Methionine sulfoximine

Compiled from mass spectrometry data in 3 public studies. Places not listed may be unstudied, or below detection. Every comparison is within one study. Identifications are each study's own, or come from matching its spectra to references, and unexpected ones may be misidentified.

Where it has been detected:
- eggs (Aedes albopictus) | 1 study
- urine (Homo sapiens) | 1 study
- extensor digitorum longus muscle (Mus musculus) | 1 study
- soleus muscle (Mus musculus) | 1 study